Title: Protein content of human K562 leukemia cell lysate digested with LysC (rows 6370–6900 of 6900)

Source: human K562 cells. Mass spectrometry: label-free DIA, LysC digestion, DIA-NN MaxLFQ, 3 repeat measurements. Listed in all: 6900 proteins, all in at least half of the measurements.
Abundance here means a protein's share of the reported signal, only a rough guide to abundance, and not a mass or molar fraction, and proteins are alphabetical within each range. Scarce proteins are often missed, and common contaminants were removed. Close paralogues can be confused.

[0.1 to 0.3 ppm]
* ACAD8 [Q9UKU7]
* ADAM9 [Q13443]
* AGRN [O00468]
* AKIRIN1 [Q9H9L7]
* ANAPC11 [Q9NYG5]
* ANKRD39 [Q53RE8]
* AP4B1 [Q9Y6B7]
* AP5M1 [Q9H0R1]
* APPL1 [Q9UKG1]
* ARK2N [Q96B23]
* ASNSD1 [Q9NWL6]
* ASTE1 [Q2TB18]
* ATF7IP2 [Q5U623]
* ATP1B1 [P05026]
* B3GAT3 [O94766]
* B4GALT3 [O60512]
* BRCA2 [P51587]
* C11orf96 [Q7Z7L8]
* CDK10 [Q15131]
* CENPT [Q96BT3]
* CHTF8 [P0CG13]
* CKM [P06732]
* CLEC16A [Q2KHT3]
* CPED1 [A4D0V7]
* CRAMP1 [Q96RY5]
* CRELD1 [Q96HD1]
* CREM [Q03060]
* CTIF [O43310]
* DAPK1 [P53355]
* DDHD1 [Q8NEL9]
* DEPDC1B [Q8WUY9]
* DMAC1 [Q96GE9]
* DNAJC25 [Q9H1X3]
* DPF3 [Q92784]
* DUSP14 [O95147]
* DYNC2LI1 [Q8TCX1]
* E2F5 [Q15329]
* E4F1 [Q66K89]
* EFNB1 [P98172]
* ETV6 [P41212]
* FAM135A [Q9P2D6]
* FAM83H [Q6ZRV2]
* FANCA [O15360]
* FARP2 [O94887]
* FHIP1B [Q8N612]
* GALNT4 [Q8N4A0]
* GHDC [Q8N2G8]
* GTPBP8 [Q8N3Z3]
* HASPIN [Q8TF76]
* HDAC4 [P56524]
* HROB [Q8N3J3]
* IFT52 [Q9Y366]
* INPP5A [Q14642]
* IQSEC2 [Q5JU85]
* ITSN1 [Q15811]
* JRKL [Q9Y4A0]
* KAT14 [Q9H8E8]
* KAT2B [Q92831]
* KIAA1191 [Q96A73]
* KIF21B [O75037]
* LIMK1 [P53667]
* LYSMD1 [Q96S90]
* MACIR [Q96GV9]
* MAP3K1 [Q13233]
* MAP4K5 [Q9Y4K4]
* MCM8 [Q9UJA3]
* MCM9 [Q9NXL9]
* MCPH1 [Q8NEM0]
* MICB [Q29980]
* MILR1 [Q7Z6M3]
* MOCS1 [Q9NZB8]
* MPDZ [O75970]
* MPHOSPH9 [Q99550]
* MRNIP [Q6NTE8]
* NAB1 [Q13506]
* NDEL1 [Q9GZM8]
* NEK2 [P51955]
* NFIX [Q14938]
* NTRK1 [P04629]
* OSBP2 [Q969R2]
* PABIR1 [Q96E09]
* PDIK1L [Q8N165]
* PHACTR2 [O75167]
* PHF2 [O75151]
* PIK3CD [O00329]
* PIP5K1B [O14986]
* PNPLA2 [Q96AD5]
* POGK [Q9P215]
* POLL [Q9UGP5]
* POLR3K [Q9Y2Y1]
* POMGNT1 [Q8WZA1]
* RAD51B [O15315]
* RAPGEF1 [Q13905]
* REXO5 [Q96IC2]
* RSRP1 [Q9BUV0]
* RUSC2 [Q8N2Y8]
* SIDT2 [Q8NBJ9]
* SIN3B [O75182]
* SKIC3 [Q6PGP7]
* SLC25A36 [Q96CQ1]
* SLC38A10 [Q9HBR0]
* SLC4A7 [Q9Y6M7]
* SLFN14 [P0C7P3]
* SMYD4 [Q8IYR2]
* SNAP47 [Q5SQN1]
* STK11IP [Q8N1F8]
* STMN3 [Q9NZ72]
* SYNE3 [Q6ZMZ3]
* TBC1D2 [Q9BYX2]
* TET2 [Q6N021]
* THBS4 [P35443]
* TMEM131 [Q92545]
* TMEM168 [Q9H0V1]
* TOMM40L [Q969M1]
* TOR3A [Q9H497]
* TPRN [Q4KMQ1]
* TRPS1 [Q9UHF7]
* TUFT1 [Q9NNX1]
* UBE3B [Q7Z3V4]
* UPF3A [Q9H1J1]
* USP33 [Q8TEY7]
* VCPKMT [Q9H867]
* WDR37 [Q9Y2I8]
* WDR47 [O94967]
* ZBTB5 [O15062]
* ZC3H3 [Q8IXZ2]
* ZKSCAN4 [Q969J2]
* ZNF101 [Q8IZC7]
* ZNF277 [Q9NRM2]
* ZNF407 [Q9C0G0]
* ZNF414 [Q96IQ9]
* ZNF697 [Q5TEC3]
* ZNHIT3 [Q15649]
* ZSCAN29 [Q8IWY8]

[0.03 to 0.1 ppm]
* ABHD4 [Q8TB40]
* ACTA2 [P62736]
* ADCY7 [P51828]
* ADGRE2 [Q9UHX3]
* AGGF1 [Q8N302]
* AGPAT2 [O15120]
* ANPEP [P15144]
* AREG [P15514]
* ARHGEF10 [O15013]
* ARL6 [Q9H0F7]
* ASB6 [Q9NWX5]
* ATRIP [Q8WXE1]
* AVEN [Q9NQS1]
* BAZ2B [Q9UIF8]
* BBS7 [Q8IWZ6]
* BCL2L12 [Q9HB09]
* BICD1 [Q96G01]
* BID [P55957]
* BNIP3L [O60238]
* C1GALT1C1 [Q96EU7]
* C5orf24 [Q7Z6I8]
* CAB39L [Q9H9S4]
* CACUL1 [Q86Y37]
* CARD8 [Q9Y2G2]
* CD44 [P16070]
* CDC14A [Q9UNH5]
* CEFIP [Q711Q0]
* CEP164 [Q9UPV0]
* CEP85L [Q5SZL2]
* CEP89 [Q96ST8]
* CHCHD6 [Q9BRQ6]
* CLIP2 [Q9UDT6]
* CLK4 [Q9HAZ1]
* COCH [O43405]
* CROT [Q9UKG9]
* CRTC1 [Q6UUV9]
* CRTC2 [Q53ET0]
* CTDSP1 [Q9GZU7]
* CTSF [Q9UBX1]
* CTSS [P25774]
* CYTH3 [O43739]
* DCAF17 [Q5H9S7]
* DEF8 [Q6ZN54]
* DGKH [Q86XP1]
* DNM1 [Q05193]
* DUSP10 [Q9Y6W6]
* EDRF1 [Q3B7T1]
* FBXO28 [Q9NVF7]
* FERMT2 [Q96AC1]
* FOSL2 [P15408]
* GALNT6 [Q8NCL4]
* GBA2 [Q9HCG7]
* GBP2 [P32456]
* GDPGP1 [Q6ZNW5]
* GRK3 [P35626]
* GRN [P28799]
* HECW2 [Q9P2P5]
* HERPUD2 [Q9BSE4]
* HES1 [Q14469]
* IFNGR1 [P15260]
* IFT172 [Q9UG01]
* IFT20 [Q8IY31]
* IL1RAP [Q9NPH3]
* ING4 [Q9UNL4]
* IPP [Q9Y573]
* JADE1 [Q6IE81]
* KATNBL1 [Q9H079]
* KLHL24 [Q6TFL4]
* LCA5 [Q86VQ0]
* LIX1L [Q8IVB5]
* LRRC8B [Q6P9F7]
* LTBR [P36941]
* MANBAL [Q9NQG1]
* MAP4K3 [Q8IVH8]
* MAPK12 [P53778]
* MAST3 [O60307]
* MBOAT2 [Q6ZWT7]
* MGAT5 [Q09328]
* MIER3 [Q7Z3K6]
* MIGA2 [Q7L4E1]
* MKNK2 [Q9HBH9]
* MLYCD [O95822]
* MRTFA [Q969V6]
* MSL2 [Q9HCI7]
* MTERF4 [Q7Z6M4]
* MTFMT [Q96DP5]
* MYNN [Q9NPC7]
* NEURL4 [Q96JN8]
* NEXN [Q0ZGT2]
* NMNAT3 [Q96T66]
* NPL [Q9BXD5]
* NR2F6 [P10588]
* NSD1 [Q96L73]
* NUDT18 [Q6ZVK8]
* NXT2 [Q9NPJ8]
* OSBPL7 [Q9BZF2]
* PARP4 [Q9UKK3]
* PCGF5 [Q86SE9]
* PECR [Q9BY49]
* PGGHG [Q32M88]
* PHAF1 [Q9BSU1]
* PHC3 [Q8NDX5]
* PHF20 [Q9BVI0]
* PIK3AP1 [Q6ZUJ8]
* PIMREG [Q9BSJ6]
* PITX1 [P78337]
* PNPLA6 [Q8IY17]
* POP5 [Q969H6]
* PPP1R13L [Q8WUF5]
* PRKX [P51817]
* RAB28 [P51157]
* RAB3A [P20336]
* RASGRP2 [Q7LDG7]
* RGS3 [P49796]
* RILPL2 [Q969X0]
* RMDN2 [Q96LZ7]
* RNF24 [Q9Y225]
* ROGDI [Q9GZN7]
* RPGR [Q92834]
* SBF1 [O95248]
* SCAP [Q12770]
* SCNM1 [Q9BWG6]
* SETD7 [Q8WTS6]
* SETD9 [Q8NE22]
* SIAH1 [Q8IUQ4]
* SKP2 [Q13309]
* SLC20A1 [Q8WUM9]
* SLX4 [Q8IY92]
* SMPD1 [P17405]
* SPA17 [Q15506]
* SPATC1L [Q9H0A9]
* SPICE1 [Q8N0Z3]
* SPIRE1 [Q08AE8]
* SPRTN [Q9H040]
* ST3GAL1 [Q11201]
* TAF1B [Q53T94]
* TBC1D31 [Q96DN5]
* TBC1D7 [Q9P0N9]
* TBCEL [Q5QJ74]
* TEX261 [Q6UWH6]
* THTPA [Q9BU02]
* TRIM11 [Q96F44]
* TTC3 [P53804]
* TTC31 [Q49AM3]
* TUBD1 [Q9UJT1]
* TYW5 [A2RUC4]
* UNC13B [O14795]
* USP1 [O94782]
* USP40 [Q9NVE5]
* USP6NL [Q92738]
* WIPI1 [Q5MNZ9]
* WT1 [P19544]
* XBP1 [P17861]
* YJU2B [P13994]
* ZBED1 [O96006]
* ZBTB14 [O43829]
* ZDHHC7 [Q9NXF8]
* ZFPM2 [Q8WW38]
* ZFYVE27 [Q5T4F4]
* ZFYVE28 [Q9HCC9]
* ZMYM6 [O95789]
* ZMYND11 [Q15326]
* ZNF146 [Q15072]
* ZNF160 [Q9HCG1]
* ZNF274 [Q96GC6]
* ZNF317 [Q96PQ6]
* ZNF616 [Q08AN1]
* ZNF627 [Q7L945]
* ZNF669 [Q96BR6]
* ZNF711 [Q9Y462]
* ZRSR2 [Q15696]
* ZSCAN25 [Q6NSZ9]

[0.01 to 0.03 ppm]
* ACOX3 [O15254]
* ACTR3B [Q9P1U1]
* AGPAT4 [Q9NRZ5]
* AIF1L [Q9BQI0]
* AKAP7 [Q9P0M2]
* ANKRD26 [Q9UPS8]
* ANKRD50 [Q9ULJ7]
* APPL2 [Q8NEU8]
* ATP13A3 [Q9H7F0]
* ATXN7 [O15265]
* AXIN1 [O15169]
* BCL9 [O00512]
* BNIP3 [Q12983]
* BORCS8 [Q96FH0]
* BTD [P43251]
* C15orf39 [Q6ZRI6]
* C2CD3 [Q4AC94]
* C2orf42 [Q9NWW7]
* CCDC152 [Q4G0S7]
* CDC6 [Q99741]
* CLUAP1 [Q96AJ1]
* CLYBL [Q8N0X4]
* COL1A2 [P08123]
* COP1 [Q8NHY2]
* CRABP2 [P29373]
* CRIP2 [P52943]
* CYFIP2 [Q96F07]
* DCLRE1A [Q6PJP8]
* DEPDC7 [Q96QD5]
* DIP2A [Q14689]
* DNMT3A [Q9Y6K1]
* DUSP22 [Q9NRW4]
* DZIP3 [Q86Y13]
* ENTPD6 [O75354]
* FAM13A [O94988]
* FAM185A [Q8N0U4]
* FAM204A [Q9H8W3]
* FAM219A [Q8IW50]
* FBXO46 [Q6PJ61]
* FBXW11 [Q9UKB1]
* GKAP1 [Q5VSY0]
* GNPTAB [Q3T906]
* GPX3 [P22352]
* HTT [P42858]
* ID1 [P41134]
* IFT22 [Q9H7X7]
* IL10RB [Q08334]
* INPP5F [Q9Y2H2]
* IRF9 [Q00978]
* IRS2 [Q9Y4H2]
* JMJD4 [Q9H9V9]
* KIAA2013 [Q8IYS2]
* LCORL [Q8N3X6]
* LIPT1 [Q9Y234]
* LLGL2 [Q6P1M3]
* LONRF2 [Q1L5Z9]
* LPIN3 [Q9BQK8]
* MAPK7 [Q13164]
* MDM2 [Q00987]
* MED29 [Q9NX70]
* MGAT1 [P26572]
* MGAT4B [Q9UQ53]
* MIER2 [Q8N344]
* MSL3 [Q8N5Y2]
* MT-ND5 [P03915]
* MTCL1 [Q9Y4B5]
* MTMR10 [Q9NXD2]
* MXI1 [P50539]
* NACA4P [Q9BZK3]
* OTX1 [P32242]
* PABIR2 [Q7Z309]
* PACSIN1 [Q9BY11]
* PCMTD2 [Q9NV79]
* PGR [P06401]
* PKP2 [Q99959]
* PLAGL2 [Q9UPG8]
* PLCB2 [Q00722]
* POC1A [Q8NBT0]
* PPP1R15A [O75807]
* PPP3CB [P16298]
* PRDM15 [P57071]
* PRXL2A [Q9BRX8]
* RAB27B [O00194]
* RAD54B [Q9Y620]
* RBCK1 [Q9BYM8]
* RBM18 [Q96H35]
* RBM41 [Q96IZ5]
* RCOR2 [Q8IZ40]
* RELN [P78509]
* REV3L [O60673]
* RFX7 [Q2KHR2]
* RGL2 [O15211]
* RGPD1/RGPD2 [P0DJD0]
* RIC1 [Q4ADV7]
* RNF149 [Q8NC42]
* RWDD2A [Q9UIY3]
* SCPEP1 [Q9HB40]
* SH2B3 [Q9UQQ2]
* SH3PXD2A [Q5TCZ1]
* SIK2 [Q9H0K1]
* SLC19A2 [O60779]
* SLC39A6 [Q13433]
* SLC9A6 [Q92581]
* SNX25 [Q9H3E2]
* SREBF1 [P36956]
* SREBF2 [Q12772]
* SSH2 [Q76I76]
* SUFU [Q9UMX1]
* SZT2 [Q5T011]
* TAF11 [Q15544]
* TBC1D12 [O60347]
* TBKBP1 [A7MCY6]
* TBX18 [O95935]
* TCF4 [P15884]
* TET1 [Q8NFU7]
* TGDS [O95455]
* THAP4 [Q8WY91]
* TMEM62 [Q0P6H9]
* TMEM65 [Q6PI78]
* TNFAIP1 [Q13829]
* TNK1 [Q13470]
* TRIM3 [O75382]
* TWNK [Q96RR1]
* UBE3D [Q7Z6J8]
* UNG [P13051]
* USP30 [Q70CQ3]
* ZBTB1 [Q9Y2K1]
* ZBTB39 [O15060]
* ZBTB43 [O43298]
* ZBTB44 [Q8NCP5]
* ZC2HC1A [Q96GY0]
* ZDHHC20 [Q5W0Z9]
* ZDHHC6 [Q9H6R6]
* ZFAT [Q9P243]
* ZFP92 [A6NM28]
* ZFYVE26 [Q68DK2]
* ZGRF1 [Q86YA3]
* ZNF239 [Q16600]
* ZNF275 [Q9NSD4]
* ZNF3 [P17036]
* ZNF440 [Q8IYI8]
* ZNF654 [Q8IZM8]
* ZNF680 [Q8NEM1]
* ZNF692 [Q9BU19]
* ZNF780A [O75290]
* ZNHIT1 [O43257]
* ZRANB3 [Q5FWF4]
* ZSCAN5A [Q9BUG6]

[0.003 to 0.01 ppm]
* AGO4 [Q9HCK5]
* ALS2 [Q96Q42]
* ANKRD10 [Q9NXR5]
* ARHGAP22 [Q7Z5H3]
* ARMCX5 [Q6P1M9]
* ASB1 [Q9Y576]
* BCL9L [Q86UU0]
* CAMSAP2 [Q08AD1]
* CASK [O14936]
* CEP128 [Q6ZU80]
* CEP295 [Q9C0D2]
* CEP68 [Q76N32]
* CNRIP1 [Q96F85]
* COMP [P49747]
* CPNE7 [Q9UBL6]
* CTTNBP2NL [Q9P2B4]
* CYBC1 [Q9BQA9]
* DAGLB [Q8NCG7]
* DGKD [Q16760]
* DOCK6 [Q96HP0]
* DYSF [O75923]
* E2F7 [Q96AV8]
* EGR1 [P18146]
* ESRRB [O95718]
* ETAA1 [Q9NY74]
* EXPH5 [Q8NEV8]
* FANCL [Q9NW38]
* FBXL4 [Q9UKA2]
* FBXW7 [Q969H0]
* FERRY3 [Q9NQ89]
* FHIP2B [Q86V87]
* FRAS1 [Q86XX4]
* HELQ [Q8TDG4]
* HIPK1 [Q86Z02]
* IFT70A [Q86WT1]
* INTS5 [Q6P9B9]
* KIAA1586 [Q9HCI6]
* LONRF3 [Q496Y0]
* MEF2A [Q02078]
* MYO9A [B2RTY4]
* NAPB [Q9H115]
* NFE2L2 [Q16236]
* OPHN1 [O60890]
* OSBPL5 [Q9H0X9]
* PAK1 [Q13153]
* PHF12 [Q96QT6]
* PLEKHA8 [Q96JA3]
* RC3H2 [Q9HBD1]
* SASH1 [O94885]
* SETD5 [Q9C0A6]
* SLC25A51 [Q9H1U9]
* SLF2 [Q8IX21]
* SUMF1 [Q8NBK3]
* SYDE2 [Q5VT97]
* TET3 [O43151]
* TGIF1 [Q15583]
* TIGAR [Q9NQ88]
* TLE4 [Q04727]
* TMEM59 [Q9BXS4]
* USP27X [A6NNY8]
* WSB1 [Q9Y6I7]
* ZBTB38 [Q8NAP3]
* ZFP64 [Q9NTW7]
* ZHX3 [Q9H4I2]
* ZMAT3 [Q9HA38]
* ZNF197 [O14709]
* ZNF518A [Q6AHZ1]
* ZNF562 [Q6V9R5]
* ZNF761 [Q86XN6]
* ZNF791 [Q3KP31]
* ZNF8 [P17098]
* ZNF852 [Q6ZMS4]

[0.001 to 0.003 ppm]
* FBH1 [Q8NFZ0]
* FBXO38 [Q6PIJ6]
* HSF2 [Q03933]
* JMJD7 [P0C870]
* MDM4 [O15151]